# Mus musculus Tnk1, Non-receptor tyrosine-protein kinase TNK1 [Q99ML2]

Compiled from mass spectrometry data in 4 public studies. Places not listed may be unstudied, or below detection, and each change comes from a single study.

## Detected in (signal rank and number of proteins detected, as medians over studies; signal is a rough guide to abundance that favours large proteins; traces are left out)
- colon epithelial cells  rank 4600 of 7700 (1 study)

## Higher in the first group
- cerulein-induced acute pancreatitis vs sham, in pancreas of mice: 2x (n=6)

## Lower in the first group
- 120 h vs 0 h, in mouse embryonic stem cell-derived gastruloids: quantified only in 0 h (n=3)

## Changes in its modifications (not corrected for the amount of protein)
- S498 phosphorylation (Q99ML2): 72 h of epiblast-like cell induction vs untreated, in mouse embryonic stem cells (E14TG2a) differentiated towards epiblast-like cells: 3x higher (n=4)